Title: Thioredoxin domain-containing protein (C4B63_9g220), Trypanosoma cruzi

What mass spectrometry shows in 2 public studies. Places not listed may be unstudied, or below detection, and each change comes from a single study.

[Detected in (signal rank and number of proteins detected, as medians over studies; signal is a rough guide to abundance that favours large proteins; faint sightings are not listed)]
* cultured cells  no. 680 of 3200 (1 study)
* trypomastigotes  no. 1500 of 2300 (1 study)
* cultured cells (Trypanosoma cruzi with Rattus norvegicus)  no. 2000 of 3100 (1 study)

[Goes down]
* metacyclic trypomastigotes vs epimastigotes — Trypanosoma cruzi Sylvio X10 metacyclic trypomastigotes purified from culture vs Trypanosoma cruzi Sylvio X10 epimastigotes from axenic culture — 3.9× (n=4)
* amastigotes vs epimastigotes — Trypanosoma cruzi Sylvio X10 amastigotes purified from infected H9-C2 cardiomyocyte cultures vs Trypanosoma cruzi Sylvio X10 epimastigotes from axenic culture — 5.6× (n=4)
* cell-derived trypomastigotes vs epimastigotes — Trypanosoma cruzi Sylvio X10 cell culture-derived trypomastigotes from infected H9-C2 cardiomyocyte cultures vs Trypanosoma cruzi Sylvio X10 epimastigotes from axenic culture — 2.9× (n=4)